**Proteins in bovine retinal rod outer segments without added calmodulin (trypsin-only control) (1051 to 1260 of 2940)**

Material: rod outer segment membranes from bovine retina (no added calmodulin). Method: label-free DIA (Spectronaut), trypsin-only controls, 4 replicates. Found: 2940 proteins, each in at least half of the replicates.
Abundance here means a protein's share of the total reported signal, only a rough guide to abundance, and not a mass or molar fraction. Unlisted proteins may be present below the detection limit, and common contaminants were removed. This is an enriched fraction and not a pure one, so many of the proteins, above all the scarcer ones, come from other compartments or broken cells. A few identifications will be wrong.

1051. Serine/threonine-protein phosphatase (PPP3CB)  86 ppm
1052. Aspartyl aminopeptidase (DNPEP)  86 ppm
1053. Large ribosomal subunit protein uL5 (RPL11)  86 ppm
1054. Aminopeptidase (NPEPPS)  86 ppm
1055. Acid-sensing ion channel 2 (ASIC2)  86 ppm
1056. T-complex protein 1 subunit eta (CCT7)  85 ppm
1057. Adaptin ear-binding coat-associated protein 1 (NECAP1)  85 ppm
1058. Metabotropic glycine receptor (GPR158)  85 ppm
1059. BAG family molecular chaperone regulator 2 (BAG2)  85 ppm
1060. NAD kinase 2, mitochondrial (NADK2)  85 ppm
1061. Phospholipid scramblase (PLSCR3)  85 ppm
1062. Transmembrane protein 67 (TMEM67)  85 ppm
1063. BRI3BP protein (BRI3BP)  85 ppm
1064. Peptidyl-prolyl cis-trans isomerase FKBP4 (FKBP4)  84 ppm
1065. Large ribosomal subunit protein eL42 (RPL36A)  84 ppm
1066. F1MM79  84 ppm
1067. AU RNA binding methylglutaconyl-CoA hydratase (AUH)  84 ppm
1068. Ig-like domain-containing protein (A0A3Q1LPG0)  84 ppm
1069. Elongation factor 1-beta (EEF1B)  84 ppm
1070. Ester hydrolase C11orf54 homolog (Q2HJH3)  84 ppm
1071. Fatty acid-binding protein, brain (FABP7)  84 ppm
1072. Phenylalanine--tRNA ligase beta subunit (FARSB)  84 ppm
1073. Vacuolar protein sorting-associated protein VTA1 homolog (VTA1)  84 ppm
1074. Syntrophin beta 1 (SNTB1)  84 ppm
1075. NAD(P)H-hydrate epimerase (NAXE)  84 ppm
1076. Oligodendrocyte-myelin glycoprotein (OMG)  84 ppm
1077. Cation-independent mannose-6-phosphate receptor (IGF2R)  83 ppm
1078. Ragulator complex protein LAMTOR4 (LAMTOR4)  83 ppm
1079. Septin-6 (SEPTIN6)  83 ppm
1080. Dolichol-phosphate mannosyltransferase subunit 1 (DPM1)  83 ppm
1081. Guanine nucleotide-binding protein-like 1 (GNL1)  83 ppm
1082. Receptor for retinol uptake STRA6 (STRA6)  83 ppm
1083. ATP synthase F(0) complex subunit k, mitochondrial (ATP5MK)  83 ppm
1084. Mitochondrial import inner membrane translocase subunit Tim9 (TIMM9)  83 ppm
1085. Receptor-type tyrosine-protein phosphatase zeta (PTPRZ1)  82 ppm
1086. Flotillin-1 (FLOT1)  82 ppm
1087. Neuronal cell adhesion molecule (NRCAM)  82 ppm
1088. Golgi SNAP receptor complex member 1 (GOSR1)  82 ppm
1089. Disks large homolog 4 (DLG4)  81 ppm
1090. Protein kinase C (PRKCE)  81 ppm
1091. A0A3Q1N4K8  81 ppm
1092. Glutathione hydrolase 7 (GGT7)  81 ppm
1093. Plasma membrane ascorbate-dependent reductase CYBRD1 (CYBRD1)  81 ppm
1094. UDP-glucose ceramide glucosyltransferase-like 1 (UGGT1)  80 ppm
1095. Amino acid transporter (SLC1A2)  80 ppm
1096. Pyruvate dehydrogenase protein X component (PDHX)  80 ppm
1097. Secretory carrier-associated membrane protein 4 (SCAMP4)  80 ppm
1098. Hsp90 co-chaperone Cdc37 (CDC37)  80 ppm
1099. ER membrane protein complex subunit 1 (EMC1)  79 ppm
1100. RNA-splicing ligase RtcB homolog (RTCB)  79 ppm
1101. Retinal rod rhodopsin-sensitive cGMP 3',5'-cyclic phosphodiesterase subunit delta (PDE6D)  79 ppm
1102. RNA 3'-terminal phosphate cyclase (RTCA)  79 ppm
1103. long-chain-fatty-acid--CoA ligase (SLC27A2)  79 ppm
1104. Large ribosomal subunit protein eL24 (RPL24)  79 ppm
1105. heme oxygenase (biliverdin-producing) (HMOX2)  79 ppm
1106. Protein kinase C and casein kinase substrate in neurons 2 (PACSIN2)  78 ppm
1107. Sorting and assembly machinery component 50 homolog (SAMM50)  78 ppm
1108. T-complex protein 1 subunit epsilon (CCT5)  78 ppm
1109. Protein S100-A13 (S100A13)  78 ppm
1110. Sodium/calcium exchanger 1 (SLC8A3)  78 ppm
1111. Spliceosome RNA helicase DDX39B (DDX39B)  78 ppm
1112. Hepatoma-derived growth factor (HDGF)  78 ppm
1113. Collectin-12 (COLEC12)  78 ppm
1114. Transcription factor A, mitochondrial (TFAM)  78 ppm
1115. PAT complex subunit CCDC47 (CCDC47)  78 ppm
1116. Small ribosomal subunit protein eS1 (RPS3A)  78 ppm
1117. Guanine nucleotide exchange factor MSS4 (RABIF)  78 ppm
1118. Ankyrin 3 (ANK3)  77 ppm
1119. 1,4-alpha-glucan-branching enzyme (GBE1)  77 ppm
1120. Alpha-ketoglutarate dehydrogenase component 4 (KGD4)  77 ppm
1121. Protein GOLM2 (GOLM2)  77 ppm
1122. Haloacid dehalogenase-like hydrolase domain-containing protein 2 (HDHD2)  77 ppm
1123. Phosphoribosylaminoimidazole carboxylase (PAICS)  77 ppm
1124. MARVEL domain containing 1 (MARVELD1)  77 ppm
1125. UBX domain-containing protein 4 (UBXN4)  77 ppm
1126. Phospholipid phosphatase 3 (PLPP3)  77 ppm
1127. Bardet-Biedl syndrome 9 (BBS9)  77 ppm
1128. Mitochondrial pyruvate carrier 1 (MPC1)  77 ppm
1129. Small ribosomal subunit protein uS7 (RPS5)  77 ppm
1130. Serum amyloid A protein (SAA1)  77 ppm
1131. Contactin associated protein 1 (CNTNAP1)  76 ppm
1132. Rhodopsin kinase GRK7 (GRK7)  76 ppm
1133. Tissue factor (F3)  76 ppm
1134. A0A3Q1M6B3  76 ppm
1135. Isovaleryl-CoA dehydrogenase, mitochondrial (IVD)  76 ppm
1136. Methyltransferase type 11 domain-containing protein (F1N7H2)  76 ppm
1137. Large ribosomal subunit protein uL13 (RPL13A)  76 ppm
1138. 5'-3' exonuclease PLD3 (PLD3)  76 ppm
1139. NADH dehydrogenase [ubiquinone] 1 alpha subcomplex subunit 6 (NDUFA6)  76 ppm
1140. ARVCF delta catenin family member (ARVCF)  76 ppm
1141. ATP-dependent 6-phosphofructokinase (PFKP)  76 ppm
1142. Syntaxin-binding protein 6 (STXBP6)  76 ppm
1143. Tyrosine-protein kinase (YES1)  76 ppm
1144. Family with sequence similarity 171 member A2 (FAM171A2)  76 ppm
1145. Alpha/beta hydrolase domain-containing protein 17B (ABHD17B)  76 ppm
1146. Mitochondrial Rho GTPase 1 (RHOT1)  76 ppm
1147. Protein FAM136A (FAM136A)  75 ppm
1148. E3 ubiquitin-protein ligase CHIP (STUB1)  75 ppm
1149. Microtubule associated protein 7 (MAP7)  75 ppm
1150. Hypoxanthine-guanine phosphoribosyltransferase (HPRT1)  75 ppm
1151. Mitochondrial import receptor subunit TOM5 homolog (TOMM5)  75 ppm
1152. Ras-related protein Rab-4 (RAB4B)  74 ppm
1153. Neurexin 3 (NRXN3)  74 ppm
1154. Acyl-coenzyme A thioesterase 13 (ACOT13)  74 ppm
1155. Outer mitochondrial transmembrane helix translocase (ATAD1)  74 ppm
1156. Vesicle transport through interaction with t-SNAREs homolog 1A (VTI1A)  74 ppm
1157. KCNJ10 protein (KCNJ10)  74 ppm
1158. TMEM9 domain family, member B (TMEM9B)  74 ppm
1159. Activated RNA polymerase II transcriptional coactivator p15 (SUB1)  74 ppm
1160. Adenylate kinase 4, mitochondrial (AK4)  74 ppm
1161. Glyceraldehyde-3-phosphate dehydrogenase, testis-specific (GAPDHS)  73 ppm
1162. Heterogeneous nuclear ribonucleoproteins A2/B1 (HNRNPA2B1)  73 ppm
1163. Small integral membrane protein 20 (SMIM20)  73 ppm
1164. SH3 domain-binding glutamic acid-rich-like protein 3 (SH3BGRL3)  73 ppm
1165. Integral membrane protein 2 (ITM2B)  73 ppm
1166. Aldo-keto reductase family 1 member B1 (AKR1B1)  73 ppm
1167. ER membrane protein complex subunit 4 (EMC4)  73 ppm
1168. Clusterin (CLU)  73 ppm
1169. Microtubule-associated protein RP/EB family member 3 (MAPRE3)  73 ppm
1170. Mitochondrial import receptor subunit TOM22 homolog (TOMM22)  73 ppm
1171. Purkinje cell protein 2 (PCP2)  73 ppm
1172. T-complex protein 1 subunit beta (CCT2)  73 ppm
1173. Signal peptidase complex subunit 2 (SPCS2)  73 ppm
1174. Ephrin-B1 (EFNB1)  72 ppm
1175. Stromal interaction molecule 1 (STIM1)  72 ppm
1176. Ephrin type-B receptor 2 (EPHB2)  72 ppm
1177. Large ribosomal subunit protein eL38 (RPL38)  72 ppm
1178. Diacylglycerol kinase (DGKE)  72 ppm
1179. Synaptosomal-associated protein 47 (SNAP47)  72 ppm
1180. Bassoon presynaptic cytomatrix protein (BSN)  72 ppm
1181. Large ribosomal subunit protein uL29 (RPL35)  72 ppm
1182. ATP-dependent RNA helicase DDX1 (DDX1)  72 ppm
1183. Neurofilament medium polypeptide (NEFM)  71 ppm
1184. KIAA0319 like (KIAA0319L)  71 ppm
1185. Protein kinase C (PRKCQ)  71 ppm
1186. non-specific serine/threonine protein kinase (CSNK1G3)  71 ppm
1187. Receptor-type tyrosine-protein phosphatase alpha (PTPRA)  71 ppm
1188. Vacuolar protein sorting-associated protein 35 (VPS35)  71 ppm
1189. Mitochondrial pyruvate carrier (MPC2)  71 ppm
1190. Oxaloacetate tautomerase FAHD2A, mitochondrial (FAHD2A/FAHD2B)  70 ppm
1191. Cytochrome b-c1 complex subunit 9 (UQCR10)  70 ppm
1192. Ganglioside-induced differentiation-associated protein 1 (GDAP1)  70 ppm
1193. Catenin alpha-2 (CTNNA2)  70 ppm
1194. Importin subunit beta-1 (KPNB1)  70 ppm
1195. AP complex subunit beta (AP1B1)  70 ppm
1196. D-dopachrome decarboxylase (DDT)  70 ppm
1197. Isocitrate dehydrogenase [NAD] subunit gamma, mitochondrial (IDH3G)  70 ppm
1198. glycogenin glucosyltransferase (GYG1)  70 ppm
1199. Destrin (DSTN)  70 ppm
1200. Palmitoyltransferase (ZDHHC18)  70 ppm
1201. RAB32, member RAS onco family (RAB32)  70 ppm
1202. Membrane-associated progesterone receptor component 1 (CYB5D2)  70 ppm
1203. Neural cell adhesion molecule 2 (NCAM2)  70 ppm
1204. Rho GTPase-activating protein 32 (ARHGAP32)  69 ppm
1205. Pigment epithelium-derived factor (SERPINF1)  69 ppm
1206. ATPase GET3 (GET3)  69 ppm
1207. palmitoyl-CoA hydrolase (ACOT7)  69 ppm
1208. DnaJ homolog subfamily A member 1 (DNAJA1)  69 ppm
1209. Interphotoreceptor matrix proteoglycan 1 (IMPG1)  69 ppm
1210. Ig-like domain-containing protein (A0A3Q1LUE9)  69 ppm
1211. Cytoplasmic dynein 1 intermediate chain 2 (DYNC1I2)  69 ppm
1212. Proteasome subunit alpha type-3 (PSMA3)  69 ppm
1213. NSFL1 cofactor p47 (NSFL1C)  68 ppm
1214. Teneurin-4 (TENM4)  68 ppm
1215. Neuroligin 2 (NLGN2)  68 ppm
1216. Centromere protein V (CENPV)  68 ppm
1217. Proteasome subunit alpha type-6 (PSMA6)  68 ppm
1218. Threonine--tRNA ligase 1, cytoplasmic (TARS1)  68 ppm
1219. Dynein light chain roadblock-type 1 (DYNLRB1)  68 ppm
1220. C-1-tetrahydrofolate synthase, cytoplasmic (MTHFD1)  68 ppm
1221. Vesicle-associated membrane protein 5 (VAMP5)  68 ppm
1222. Dynamin-like GTPase OPA1, mitochondrial (OPA1)  68 ppm
1223. Prolyl 4-hydroxylase subunit alpha-1 (P4HA1)  68 ppm
1224. Potassium channel tetramerization domain containing 12 (KCTD12)  68 ppm
1225. Phosphatidylinositol 4-kinase alpha (PI4KA)  68 ppm
1226. Large ribosomal subunit protein eL29 (RPL29)  68 ppm
1227. Small ribosomal subunit protein uS5 (RPS2)  68 ppm
1228. F-box only protein 2 (FBXO2)  68 ppm
1229. Acylglycerol kinase, mitochondrial (AGK)  68 ppm
1230. receptor protein-tyrosine kinase (EPHA4)  68 ppm
1231. Large ribosomal subunit protein uL23 (RPL23A)  68 ppm
1232. PC4 and SFRS1-interacting protein (PSIP1)  68 ppm
1233. Neuronal-specific septin-3 (SEPTIN3)  67 ppm
1234. Casein kinase I isoform alpha (CSNK1A1)  67 ppm
1235. Thioredoxin like 1 (TXNL1)  67 ppm
1236. Small ribosomal subunit protein eS27-like (RPS27L)  67 ppm
1237. Large ribosomal subunit protein uL22 (RPL17)  67 ppm
1238. CKLF like MARVEL transmembrane domain containing 4 (CMTM4)  67 ppm
1239. Putative peptidyl-tRNA hydrolase PTRHD1 (PTRHD1)  67 ppm
1240. Interphotoreceptor matrix proteoglycan 2 (IMPG2)  67 ppm
1241. Synaptosomal-associated protein (SNAP23)  67 ppm
1242. H1.10 linker histone (H1-10)  67 ppm
1243. Isocitrate dehydrogenase [NADP] cytoplasmic (IDH1)  66 ppm
1244. EH domain containing 3 (EHD3)  66 ppm
1245. Cysteine-rich and transmembrane domain-containing protein 1 (CYSTM1)  66 ppm
1246. Complexin-3 (CPLX3)  66 ppm
1247. Craniofacial development protein 2 (CFDP2)  66 ppm
1248. Scavenger receptor class A member 3 (SCARA3)  66 ppm
1249. Persulfide dioxygenase ETHE1, mitochondrial (ETHE1)  66 ppm
1250. Protein FAM234A (FAM234A)  66 ppm
1251. FUN14 domain-containing protein 2 (FUNDC2)  66 ppm
1252. Translation machinery-associated protein 7 (TMA7)  65 ppm
1253. Proteasome subunit alpha type-4 (PSMA4)  65 ppm
1254. Serpin A3-2 (SERPINA3-2/SERPINA3-1)  65 ppm
1255. Calcium load-activated calcium channel (TMCO1)  65 ppm
1256. Calcium-transporting ATPase type 2C member 1 (ATP2C1)  65 ppm
1257. Metabotropic glutamate receptor 2 (GRM2)  65 ppm
1258. FAS-associated factor 2 (FAF2)  65 ppm
1259. Metal transporter (CNNM1)  65 ppm
1260. Transmembrane protein 106B (TMEM106B)  65 ppm